# Glycine max GLYMA_03G190400, Glutaredoxin-dependent peroxiredoxin [A0A0R0KL47]

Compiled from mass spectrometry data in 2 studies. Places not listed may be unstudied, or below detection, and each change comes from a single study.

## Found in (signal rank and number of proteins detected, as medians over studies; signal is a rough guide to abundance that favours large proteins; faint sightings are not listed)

- tofu  #400 of 1300 (1 study)
- leaf (Glycine max with Tetranychus urticae)  #380 of 840 (1 study)

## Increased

- Tetranychus urticae infestation (21 days) vs not infested [leaves of soybean plants (Glycine max)]: 2.5× (n=3)